**Retinol dehydrogenase 14 (Rdh14), Mesocricetus auratus**

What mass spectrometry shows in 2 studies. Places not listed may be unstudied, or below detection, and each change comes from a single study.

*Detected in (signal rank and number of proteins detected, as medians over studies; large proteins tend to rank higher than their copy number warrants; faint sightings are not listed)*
- BHK-21 cells; #3200 of 7000 (1 study)
- inferior colliculus; #2800 of 5000 (1 study)

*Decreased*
- 4 °C cold exposure vs 37 °C, in hamster BHK-21 fibroblast cells: 1.3x (n=4)